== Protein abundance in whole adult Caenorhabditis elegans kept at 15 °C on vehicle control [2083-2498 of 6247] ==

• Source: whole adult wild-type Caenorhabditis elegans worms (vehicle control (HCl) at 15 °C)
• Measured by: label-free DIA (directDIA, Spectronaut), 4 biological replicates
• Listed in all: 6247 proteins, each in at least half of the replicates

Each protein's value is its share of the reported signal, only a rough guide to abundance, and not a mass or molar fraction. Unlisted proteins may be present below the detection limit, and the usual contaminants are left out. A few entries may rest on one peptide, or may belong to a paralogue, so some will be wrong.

Oxidoreductase-like domain-containing protein (C49A9.10): 74 ppm; PB1 domain-containing protein (Y71A12B.10a): 74 ppm; U1 small nuclear ribonucleoprotein C (snrp-3): 74 ppm; Uncharacterized protein F44E2.8 (F44E2.8): 74 ppm; F17C8.4: 74 ppm; DNA replication licensing factor MCM3 (C25D7.6): 74 ppm; Probable coatomer subunit zeta (copz-1): 74 ppm; DUF19 domain-containing protein (F56C9.7): 74 ppm; Probable DNA-directed RNA polymerases I, II, and III subunit RPABC3 (rpb-8): 74 ppm; DUF1713 domain-containing protein (Y54G9A.7): 74 ppm; Intermediate filament protein ifc-1 (ifc-1): 74 ppm; HORMA domain-containing protein (ZK381.1a): 74 ppm; RNA/RNP complex-1-interacting phosphatase homolog (pir-1): 74 ppm; SHSP domain-containing protein (Y55F3BR.6b): 74 ppm; Purple acid phosphatase (F18E2.1a): 74 ppm; Protein abhd-3.2 (abhd-3.2): 73 ppm; glutathione S-transferase (K01D12.13a): 73 ppm; FIP (Fungus-Induced Protein) Related (ZK813.1): 73 ppm; Endonuclease G, mitochondrial (cps-6): 73 ppm; cGMP-dependent protein kinase egl-4 (egl-4): 73 ppm; EF-hand domain-containing protein (Y71H2AL.1): 73 ppm; Pre-rRNA-processing protein TSR1 homolog (tag-151): 73 ppm; Nidogen (F54F3.1a): 73 ppm; Glutaredoxin domain-containing protein (C07G1.8): 73 ppm; SXP\/RAL-2 family protein Ani s 5-like cation-binding domain-containing protein (ZK596.1): 73 ppm.
C06E7.2a: 73 ppm; Erlin (erl-1): 73 ppm; Large ribosomal subunit protein mL41 (mrpl-41): 73 ppm; Mitochondrial Rho GTPase 1 (miro-1): 73 ppm; RanBD1 domain-containing protein (R12C12.2): 73 ppm; Frataxin, mitochondrial (frh-1): 73 ppm; Serine/threonine-protein phosphatase 5 (pph-5): 73 ppm; D2092.2: 73 ppm; NFU1 iron-sulfur cluster scaffold homolog, mitochondrial (R10H10.1): 73 ppm; CCR4-NOT transcription complex subunit 11 (F32H2.10): 73 ppm; Transmembrane 9 superfamily member (Y41D4A.4a): 73 ppm; DIS3-like exonuclease 2 (disl-2): 73 ppm; Methyltransf_11 domain-containing protein (C51E3.9a): 73 ppm; Uncharacterized protein EEED8.3 (EEED8.3): 73 ppm; Alanine--glyoxylate aminotransferase (T14D7.1): 73 ppm; Ovule protein (ZK856.16): 73 ppm; AB hydrolase-1 domain-containing protein (C54G4.7): 73 ppm; Brix domain-containing protein ZK795.3 (ZK795.3): 73 ppm; ATP-dependent RNA helicase glh-4 (glh-4): 73 ppm; NTR domain-containing protein (K07C11.3): 73 ppm; CHK kinase-like domain-containing protein (C29F7.2a): 72 ppm; EGF-like domain-containing protein (R08E3.1a): 72 ppm; Pumilio domain-containing protein 5 (puf-5): 72 ppm; GYF domain-containing protein gyf-1 (gyf-1): 72 ppm; C14A4.14: 72 ppm.
Elongator complex protein 3 (elpc-3): 72 ppm; CCR4-NOT transcription complex subunit 7 (ccf-1): 72 ppm; WD_REPEATS_REGION domain-containing protein (Y39G10AR.9a): 72 ppm; Importin N-terminal domain-containing protein (ZK742.1a): 72 ppm; DUF19 domain-containing protein (F49C12.14): 72 ppm; THO complex subunit 7 homolog (B0513.2a): 72 ppm; Histidine kinase\/HSP90-like ATPase domain-containing protein (R151.7): 72 ppm; DeHydrogenases, Short chain (R119.3): 72 ppm; Putative hydroxypyruvate isomerase (C05D11.5): 72 ppm; Excitatory amino acid transporter (glt-1): 72 ppm; HotDog ACOT-type domain-containing protein (T22B7.7): 72 ppm; Zygote defective protein 9 (zyg-9): 72 ppm; Troponin I 3 (tni-3): 72 ppm; FACT complex subunit spt-16 (spt-16): 72 ppm; Ferritin (F09F7.6): 72 ppm; F39B2.10: 72 ppm; Protein kinase C-like 2 (pkc-2): 72 ppm; Tubulin alpha-3 chain (mec-12): 72 ppm; Adenylate kinase isoenzyme 6 homolog (E02H1.6): 72 ppm; Spectrin beta chain (K11C4.3d): 72 ppm; Nudix hydrolase domain-containing protein (C50F4.16): 72 ppm; Ubiquinone biosynthesis monooxygenase COQ6, mitochondrial (coq-6): 72 ppm; Transport and Golgi organization protein 1 homolog (T22C1.6): 72 ppm; High mobility group protein hmg-12 (hmg-12): 72 ppm; Gamma-soluble NSF attachment protein (Y59A8B.8): 72 ppm.
Heavy metal tolerance factor 1 (hmt-1): 72 ppm; Aldehyde dehydrogenase (T08B1.3): 72 ppm; Branchpoint-bridging protein (Y116A8C.32a): 72 ppm; K Homology domain-containing protein (F53G12.5a): 72 ppm; Methyltransferase domain-containing protein (C01B10.8): 72 ppm; Cytochrome P450 (C36A4.1): 72 ppm; BPTI\/Kunitz inhibitor domain-containing protein (Y49G5A.1): 71 ppm; Serrate RNA effector molecule homolog (srrt-1): 71 ppm; APH domain-containing protein (K09H11.1): 71 ppm; START domain-containing protein (H35B03.1): 71 ppm; Deoxyhypusine hydroxylase (dohh-1): 71 ppm; Laminin subunit beta-1 (W03F8.5a): 71 ppm; Vacuolar protein sorting-associated protein 28 homolog (vps-28): 71 ppm; Aminomethyltransferase folate-binding domain-containing protein (F39H2.3): 71 ppm; Equilibrative nucleoside transporter 3 (ZK809.4a): 71 ppm; Transthyretin-like family protein (F22A3.7): 71 ppm; Probable mitochondrial pyruvate carrier 1 (mpc-1): 71 ppm; Glutamate decarboxylase 1 (Y37D8A.23a): 71 ppm; Amidase domain-containing protein (Y53F4B.18): 71 ppm; ArgoN domain-containing protein (Y66D12A.19): 71 ppm; Cathepsin F (F41E6.6): 71 ppm; Protein transport protein SEC23 (Y113G7A.3): 71 ppm; Uncharacterized protein C45G9.5 (C45G9.5): 71 ppm; Dihydropyrimidinase 1 (dhp-1): 71 ppm; Enoyl-[acyl-carrier-protein] reductase, mitochondrial (Y48A6B.9): 71 ppm.
R02D3.5: 71 ppm; Aromatic-L-amino-acid decarboxylase (C05D2.4a): 71 ppm; Tubulin--tyrosine ligase-like protein 12 (ttll-12): 71 ppm; Putative exosome complex component RRP41 (exos-4.1): 71 ppm; GP-PDE domain-containing protein (T12B3.3): 71 ppm; Acireductone dioxygenase (F42F12.4): 71 ppm; C4-dicarboxylate ABC transporter (Y39A3CL.3): 71 ppm; Ras-related protein Rab-3 (rab-3): 71 ppm; C-type lectin domain-containing protein (T26C12.6): 71 ppm; Tryptophan synthase beta chain-like PALP domain-containing protein (T25D3.3): 71 ppm; Nematode cuticle collagen N-terminal domain-containing protein (Y77E11A.15): 71 ppm; Zinc finger protein ZPR1 homolog (W03F9.1): 70 ppm; BPTI\/Kunitz inhibitor domain-containing protein (K11D12.7): 70 ppm; BolA-like protein 3 (Y105E8A.11): 70 ppm; START domain-containing protein (C29F5.1): 70 ppm; RRM domain-containing protein (W02D3.11a): 70 ppm; Fuz_longin_1 domain-containing protein (F17B5.8): 70 ppm; Protein bicaudal D homolog (bicd-1): 70 ppm; E02H1.8: 70 ppm; MOB-like protein phocein (mob-4): 70 ppm; C2H2-type domain-containing protein (C16A3.4): 70 ppm; Exosome complex component RRP45 (F37C12.13a): 70 ppm; Glycine N-acyltransferase-like protein (F43H9.4): 70 ppm; Ubiquinone biosynthesis O-methyltransferase, mitochondrial (Y57G11C.11a): 70 ppm; Large ribosomal subunit protein uL29m (B0261.4a): 70 ppm.
Endoribonuclease (M60.2): 70 ppm; DNA-directed RNA polymerase II subunit rpb-9 (rpb-9): 70 ppm; Elongation factor Tu, mitochondrial (C43E11.4): 70 ppm; DET1- and DDB1-associated protein 1 (F48C1.5): 70 ppm; Vacuolar protein-sorting-associated protein 25 (W02A11.2): 70 ppm; C2H2-type domain-containing protein (Y53H1A.2a): 70 ppm; Saposin B-type domain-containing protein (C28C12.7b): 70 ppm; Sigma non-opioid intracellular receptor 1 (W08F4.3): 70 ppm; ATP-binding cassette sub-family D member 4 (C54G10.3a): 70 ppm; ZM domain-containing protein (Y43F8B.1c): 70 ppm; C44B7.9: 70 ppm; DNA-(apurinic or apyrimidinic site) endonuclease (R09B3.1a): 70 ppm; Eukaryotic translation initiation factor 5B (Y54F10BM.2): 70 ppm; Serine/threonine-protein phosphatase PP1-alpha (gsp-1): 70 ppm; Zinc transporter ZIP11 (F59A3.4): 70 ppm; Sorting nexin lst-4 (lst-4): 70 ppm; Dynactin subunit 6 (dnc-6): 70 ppm; Dynamin (dyn-1): 70 ppm; DEAD-box ATP-dependent RNA helicase rde-12 (rde-12): 69 ppm; K Homology domain-containing protein (C12D8.1a): 69 ppm; Probable rRNA-processing protein EBP2 homolog (C18A3.3): 69 ppm; SWI\/SNF-related matrix-associated actin-dependent regulator of chromatin subfamily B member 1 (R07E5.3): 69 ppm; L-aminoadipate-semialdehyde dehydrogenase-phosphopantetheinyl transferase (T04G9.4): 69 ppm; Coiled-coil and C2 domain-containing protein 1-like (ccct-1): 69 ppm; glutathione S-transferase (C54D10.1): 69 ppm.
Acid ceramidase (asah-1): 69 ppm; GDP-L-fucose synthase (ger-1): 69 ppm; alpha-1,2-Mannosidase (D2030.1): 69 ppm; Small ribosomal subunit protein uS12m (T03D8.2): 69 ppm; NAD(P)-binding domain-containing protein (C01F1.3a): 69 ppm; Transmembrane protein 120 homolog (M01G5.3): 69 ppm; NADPH:adrenodoxin oxidoreductase, mitochondrial (Y62E10A.6): 69 ppm; Transthyretin-like family protein (T14G10.3): 69 ppm; CUB_2 domain-containing protein (K11H12.4): 69 ppm; glutamate synthase (NADH) (W07E11.1a): 69 ppm; Histone acetyltransferase type B catalytic subunit (M03C11.4): 69 ppm; Ras-related protein rab-6.2 (rab-6.2): 69 ppm; Sm domain-containing protein (ZK593.7): 69 ppm; LIN-24 (Twenty-four) Like (C31H1.6a): 69 ppm; phenylalanine--tRNA ligase (Y60A3A.13c): 69 ppm; Cytochrome P450 family (H02I12.8): 69 ppm; MFS domain-containing protein (C42C1.8): 69 ppm; Transmembrane protein 199 (F09E5.11): 69 ppm; LZ_Tnp_IS66 domain-containing protein (F10C1.9a): 69 ppm; Multifunctional protein pyr-1 (pyr-1): 69 ppm; HpcH\/HpaI aldolase\/citrate lyase domain-containing protein (C01G10.7): 69 ppm; Cystatin domain-containing protein (C39B5.5): 69 ppm; Transcription initiation factor IIA small chain homolog (B0336.13): 69 ppm; Putative transcription elongation factor S-II (T24H10.1): 69 ppm; Elongator complex protein 2 (Y111B2A.17): 69 ppm.
E3 ubiquitin-protein ligase (C34D4.14d): 69 ppm; Prion-like-(Q\/N-rich)-domain-bearing protein (E01G4.4a): 69 ppm; GOLD domain-containing protein (C26C6.9): 69 ppm; Protein NASP homolog 1 (nasp-1): 69 ppm; Histone H1.4 (hil-4): 69 ppm; Probable dimethyladenosine transferase (E02H1.1): 69 ppm; Peroxisomal membrane protein PEX13 (prx-13): 69 ppm; Conserved plasma membrane protein (C14B1.2): 69 ppm; Secreted protein (F25E2.2b): 68 ppm; dolichyl-phosphate beta-glucosyltransferase (H43I07.3a): 68 ppm; Amidophosphoribosyltransferase (T04A8.5): 68 ppm; Protein isy-1 (isy-1): 68 ppm; Mitochondrial import inner membrane translocase subunit TIM14 (dnj-21): 68 ppm; Chromatin target of PRMT1 protein C-terminal domain-containing protein (F23B2.6): 68 ppm; PID domain-containing protein (M110.5b): 68 ppm; Probable mitochondrial import inner membrane translocase subunit tin-44 (tin-44): 68 ppm; F55G1.5: 68 ppm; T07A9.13b: 68 ppm; Sm domain-containing protein (Y48G1C.9a): 68 ppm; ZC518.2: 68 ppm; Enolase-phosphatase E1 (F58H1.3): 68 ppm; beta-N-acetylhexosaminidase (C14C11.3): 68 ppm; L51_S25_CI-B8 domain-containing protein (Y54G11A.17): 68 ppm; SH3 domain-containing protein (Y106G6H.14): 68 ppm; Golgi apparatus protein 1 homolog (F14E5.2): 68 ppm.
Ubiquitin-like modifier-activating enzyme 5 (uba-5): 68 ppm; Mediator of RNA polymerase II transcription subunit 15 (mdt-15): 68 ppm; ATP-dependent Clp protease ATP-binding subunit clpX-like, mitochondrial (D2030.2a): 68 ppm; Cullin-1 (cul-1): 68 ppm; 14 kDa phosphohistidine phosphatase-like (F36A2.8): 68 ppm; Smr domain-containing protein (F26A1.13): 68 ppm; S1 motif domain-containing protein (C16A3.3): 68 ppm; t-SNARE coiled-coil homology domain-containing protein (Y59E9AL.7): 68 ppm; Nucleolar complex protein 3 homolog (C37H5.5): 68 ppm; Acyl-coenzyme A thioesterase 8 (C37H5.13a): 68 ppm; Ribonuclease T2 protein rnst-2 (rnst-2): 68 ppm; Large ribosomal subunit protein bL35m (mrpl-35): 67 ppm; TWiK family of potassium channels protein 18 (twk-18): 67 ppm; Double-stranded RNA-specific adenosine deaminase adr-2 (adr-2): 67 ppm; Protein MAK16 homolog (C16A3.6): 67 ppm; Ulp1 protease family, C-terminal catalytic domain containing protein (Y94H6A.10): 67 ppm; Piwi domain-containing protein (Y104H12D.2): 67 ppm; Carbohydrate kinase PfkB domain-containing protein (T24C12.3): 67 ppm; Uncharacterized protein C16C10.8 (C16C10.8): 67 ppm; Putative choline-phosphate cytidylyltransferase (pcyt-1): 67 ppm; Coelomocyte uptake defective protein 15 (cup-15): 67 ppm; Copper transport protein (F27C1.2b): 67 ppm; P-granule-associated protein deps-1 (deps-1): 67 ppm; Glycine-rich cell wall structural protein 1.8-like (T28C6.1b): 67 ppm; LDL receptor repeat-containing protein egg-1 (egg-1): 67 ppm.
Y46H3A.7a: 67 ppm; N-acyl-aliphatic-L-amino acid amidohydrolase (C10C5.4): 67 ppm; Fucose-specific lectin (F52E4.5): 67 ppm; Nucleoporin Nup54 alpha-helical domain-containing protein (K07F5.13a): 67 ppm; Uncharacterized protein B0272.4 (B0272.4): 67 ppm; Protein unc-112 (unc-112): 67 ppm; Mitochondrial import inner membrane translocase subunit TIM50 (scpl-4): 67 ppm; Late endosomal\/lysosomal adaptor and MAPK and MTOR activator 1 (Y45G5AL.1a): 67 ppm; T21C9.5a: 67 ppm; FERM domain-containing protein (Y71G12B.11a): 67 ppm; Vacuolar protein sorting-associated protein 26 (vps-26): 67 ppm; Serine/threonine-protein kinase RIO2 (riok-2): 67 ppm; Probable replication factor C subunit 5 (F44B9.8): 67 ppm; Probable inactive acireductone dioxygenase 1 (T01D1.4): 67 ppm; D1007.14: 67 ppm; Coiled-coil domain-containing protein 25 (Y54G11A.2): 67 ppm; tRNA methyltransferase 10 homolog A (F25H8.1a): 67 ppm; non-specific serine\/threonine protein kinase (F52C12.6a): 67 ppm; 3-dehydrosphinganine reductase (Y37E11AM.3b): 67 ppm; Domain of unknown function DB domain-containing protein (M03A1.7): 67 ppm; Mitochondrial import receptor subunit tomm-70 (tomm-70): 67 ppm; Brix domain-containing protein (K09H9.6): 67 ppm; Ig-like domain-containing protein (F15G9.4a): 67 ppm; RRM domain-containing protein (Y71G10AL.1b): 67 ppm; Tubulin alpha chain (T28D6.2): 67 ppm.
aminoacyl-tRNA hydrolase (Y94H6A.12a): 67 ppm; Vacuolar protein sorting-associated protein 13 (T08G11.1b): 67 ppm; DeHydrogenases, Short chain (F25D1.5): 67 ppm; Dynein light intermediate chain (C39E9.14a): 67 ppm; Septin (W09C5.2): 67 ppm; DREV methyltransferase (T03G11.6): 67 ppm; Glycine--tRNA ligase (T10F2.1b): 67 ppm; mRNA cap guanine-N(7) methyltransferase (tag-72): 67 ppm; Sjogren's syndrome\/scleroderma autoantigen 1 (Autoantigen p27) (Y39A1A.3): 67 ppm; Precorrin-2 dehydrogenase (F21C10.10): 67 ppm; Protein NDRG3 (Y48G10A.3): 66 ppm; Cyclin-dependent kinase 1 (cdk-1): 66 ppm; VWFA domain-containing protein (R193.2): 66 ppm; Y32F6B.3: 66 ppm; C01G8.1a: 66 ppm; Cuticle collagen 8 (col-8): 66 ppm; SAP domain-containing protein (Y37A1B.1a): 66 ppm; Large ribosomal subunit protein mL52 (Y95D11A.1): 66 ppm; Mitochondrial import inner membrane translocase subunit tim-16 (F45G2.8): 66 ppm; MBOAT family protein (C54G7.2): 66 ppm; SH3 domain-containing protein (Y57G11C.24g): 66 ppm; Pyridoxal phosphate homeostasis protein (F09E5.8): 66 ppm; GLPGLI family protein (K08C7.6): 66 ppm; T23B5.1a: 66 ppm; MIP18 family protein F45G2.10 (F45G2.10): 66 ppm.
Major facilitator superfamily (MFS) profile domain-containing protein (T01B11.5a): 66 ppm; Alpha-(1,6)-fucosyltransferase (fut-8): 66 ppm; NADP-dependent oxidoreductase domain-containing protein (K07C5.2): 66 ppm; DUF19 domain-containing protein (C39E9.8a): 66 ppm; Progestin and adipoQ receptor-like protein 1 (paqr-1): 66 ppm; RRM domain-containing protein (R10E4.2g): 66 ppm; Serine/threonine-protein phosphatase 6 catalytic subunit (pph-6): 66 ppm; Low molecular weight phosphotyrosine protein phosphatase (Y94H6A.7): 66 ppm; Thioredoxin domain-containing protein (W01B11.6): 66 ppm; W07E6.4: 66 ppm; N-acetyltransferase domain-containing protein (W02D7.4): 66 ppm; Calpain clp-1 (clp-1): 66 ppm; E3 ubiquitin-protein ligase hrd-1 (sel-11): 66 ppm; OB domain-containing protein (F17C11.4a): 66 ppm; Protein TIC (C04G6.4): 66 ppm; Cytochrome b-c1 complex subunit 8 (R07E4.3): 66 ppm; DUF19 domain-containing protein (T20D3.2): 66 ppm; Y38C1AA.14a: 66 ppm; Large ribosomal subunit protein bL9m (B0205.11): 66 ppm; ethanolamine-phosphate cytidylyltransferase (Y37E3.11a): 66 ppm; Protein lin-41 (lin-41): 66 ppm; MFS domain-containing protein (C27A7.6a): 66 ppm; Protein Dr1 (F53A2.5): 66 ppm; Microtubule-actin cross-linking factor 1 (ZK1151.1i): 66 ppm; Lipase maturation factor (K11G12.6a): 65 ppm.
Phospholipase A2 (C07E3.9): 65 ppm; Huntington interacting protein related 1 (hipr-1): 65 ppm; Probable uridine-cytidine kinase (B0001.4): 65 ppm; Ig-like domain-containing protein (F41D9.3b): 65 ppm; Mitochondrial-processing peptidase subunit alpha (mppa-1): 65 ppm; SHSP domain-containing protein (C09B8.6c): 65 ppm; Periplasmic protein (E04F6.9): 65 ppm; Mitochondrial fission process protein 1 (mtp-18): 65 ppm; SNAPIN protein homolog (snpn-1): 65 ppm; Probable ribosome biogenesis protein RLP24 (rsl-24D1): 65 ppm; DUF19 domain-containing protein (F53H4.2): 65 ppm; Serine/threonine-protein kinase tousled-like 1 (tlk-1): 65 ppm; K02F2.1b: 65 ppm; Mitochondrial import inner membrane translocase subunit Tim21 (F56B3.11a): 65 ppm; Omega-3 fatty acid desaturase fat-1 (fat-1): 65 ppm; Uncharacterized protein ZK1320.3 (ZK1320.3): 65 ppm; Cleavage stimulation factor 50 kDa subunit (F28C6.3): 65 ppm; ABC transporter domain-containing protein (C44B7.8): 65 ppm; Signal recognition particle receptor subunit beta (R186.3): 65 ppm; Histone H1.2 (hil-2): 65 ppm; COP9 signalosome complex subunit 6 (csn-6): 65 ppm; ShKT domain-containing protein (ZC434.9a): 65 ppm; Dynein heavy chain, cytoplasmic (dhc-1): 65 ppm; WD repeat-containing protein 55 (Y44F5A.1): 65 ppm; Ubiquitin carboxyl-terminal hydrolase (H34C03.2b): 65 ppm.
F01G10.2: 65 ppm; 5'-3' exoribonuclease 2 homolog (xrn-2): 65 ppm; Glycosyltransferase 2-like domain-containing protein (F13G3.6): 65 ppm; Mortality factor related protein 1 (mrg-1): 65 ppm; ABC transporter domain-containing protein (T10H9.5a): 65 ppm; Protein phosphatase inhibitor 2 (Y32H12A.4): 65 ppm; COX assembly mitochondrial protein (F01F1.2): 65 ppm; COP9 signalosome complex subunit 4 (csn-4): 64 ppm; ATP-dependent Clp protease proteolytic subunit 1, mitochondrial (clpp-1): 64 ppm; 26S proteasome non-ATPase regulatory subunit 5 (F35G12.12): 64 ppm; N-alpha-acetyltransferase 16, NatA auxiliary subunit (Y50D7A.4): 64 ppm; Peptidase S28 (F23B2.11): 64 ppm; VPS35 endosomal protein sorting factor-like (F26G1.1): 64 ppm; Skp1-related protein (F46A9.4): 64 ppm; glucuronosyltransferase (Y39G10AR.6): 64 ppm; NTF2-related export protein (nxt-1): 64 ppm; TransThyretin-Related family domain (T08A9.2): 64 ppm; TPR_REGION domain-containing protein (F33H2.6): 64 ppm; xanthine dehydrogenase (F55B11.1): 64 ppm; Signal transducing adapter molecule 1 (stam-1): 64 ppm; Probable geranylgeranyl transferase type-2 subunit beta (ggtb-1): 64 ppm; Pre-rRNA-processing protein TSR2 homolog (Y51H4A.15): 64 ppm; Nucleoporin p58\/p45 (Y54E5A.4): 64 ppm; Peptidyl-prolyl cis-trans isomerase 11 (cyn-11): 64 ppm; DeHydrogenases, Short chain (F32A5.8): 64 ppm.
Nematode Specific Peptide family, group C (F42F12.10): 64 ppm; DUF155 domain-containing protein (ZK1010.2): 64 ppm; Transthyretin-like family protein (H01M10.3): 64 ppm; WD repeat-containing protein 74 (T06E6.1): 64 ppm; Acyl-coenzyme A thioesterase 8 (Y87G2A.2): 64 ppm; Pre-mRNA-splicing factor 8 homolog (prp-8): 64 ppm; SRP54-type proteins GTP-binding domain-containing protein (F38A1.8): 64 ppm; Uracil-DNA glycosylase (ung-1): 64 ppm; Casein kinase I gamma (csnk-1): 64 ppm; Epoxide hydrolase (W01A11.1a): 64 ppm; Sodium- and chloride-dependent betaine transporter (snf-3): 64 ppm; 3'(2'),5'-bisphosphate nucleotidase 1 (ZK430.2): 64 ppm; 39S ribosomal protein L21, mitochondrial (F43C1.6): 64 ppm; Neprilysin (T25B6.2): 64 ppm; ShKT domain-containing protein (Y47G6A.19a): 64 ppm; HEAT repeat-containing protein 1 homolog (toe-1): 64 ppm; NOT2\/NOT3\/NOT5 C-terminal domain-containing protein (B0286.4a): 64 ppm; N-acetylglucosamine-6-phosphate deacetylase (F59B2.3): 64 ppm; Intermediate filament protein ifd-1 (ifd-1): 63 ppm; SXP\/RAL-2 family protein Ani s 5-like cation-binding domain-containing protein (ZK970.7): 63 ppm; DUF2846 domain-containing protein (R148.3a): 63 ppm; Uncharacterized transporter slc-17.2 (C38C10.2): 63 ppm; Ras-related protein Rab (R07B1.12): 63 ppm; methenyltetrahydrofolate cyclohydrolase (K07E3.3): 63 ppm; UPAR\/Ly6 domain-containing protein (F55B11.4): 63 ppm.
Expressed conserved protein (M01H9.3c): 63 ppm; Uncharacterized protein byn-1 (byn-1): 63 ppm; ANK_REP_REGION domain-containing protein (F26F4.12): 63 ppm; BTB domain-containing protein (R09A8.3): 63 ppm; Conserved domain protein (C18E9.5): 63 ppm; Intermediate filament protein ifp-1 (ifp-1): 63 ppm; Golgi phosphoprotein 3 homolog sauron (Y47G6A.18): 63 ppm; DNA-directed RNA polymerase II subunit RPB1 (ama-1): 63 ppm; Pre-mRNA-splicing factor SYF1 (C50F2.3): 63 ppm; Mannose-1-phosphate guanylyltransferase catalytic subunit beta (tag-335): 63 ppm; Macrophage migration inhibitory factor (Y56A3A.3): 63 ppm; pyrroline-5-carboxylate reductase (M153.1): 63 ppm; Golgin subfamily A member 7\/ERF4 domain-containing protein (Y57G11C.33a): 63 ppm; Ubiquitin carboxyl-terminal hydrolase 47 (T05H10.1): 63 ppm; Pescadillo homolog (lpd-7): 63 ppm; NIF system FeS cluster assembly NifU N-terminal domain-containing protein (Y45F10D.4): 63 ppm; D-aspartate oxidase 2 (ddo-2): 63 ppm; Translocon-associated protein subunit beta (K08F4.3): 63 ppm; TPR_MLP1_2 domain-containing protein (R07G3.3a): 63 ppm; Ribosome assembly factor mrt4 (F10E7.5): 63 ppm; BSD domain-containing protein (Y97E10AR.6): 63 ppm; Telomere_reg-2 domain-containing protein (F55A12.5): 63 ppm; Transmembrane 9 superfamily member (F08F1.7): 63 ppm; T05A7.4: 63 ppm; Zinc transporter ttm-1 (ttm-1): 63 ppm.
5'-nucleotidase (Y10G11A.1a): 63 ppm; R151.10: 63 ppm; Beta-hexosaminidase A (hex-1): 63 ppm; sulfite oxidase (H13N06.4a): 63 ppm; Calexcitin-1 (cex-1): 63 ppm; Hydroxysteroid dehydrogenase-like protein 2 (C45B11.3): 63 ppm; PUA domain-containing protein (C11D2.7): 63 ppm; A-to-I RNA editing regulator adr-1 (adr-1): 63 ppm; Biogenesis of lysosome-related organelles complex 1 subunit 2 (blos-2): 63 ppm; Nucleolar protein 16 (F49E2.5m): 63 ppm; VWFA domain-containing protein (F11C1.5a): 62 ppm; glucuronosyltransferase (K08B4.4): 62 ppm; Peptidyl-prolyl cis-trans isomerase E (Y116A8C.34a): 62 ppm; Probable cytosolic iron-sulfur protein assembly protein CIAO1 homolog (Y18D10A.9): 62 ppm; Centromere/kinetochore protein zw10 homolog (czw-1): 62 ppm; Thioesterase domain-containing protein (C25H3.3): 62 ppm.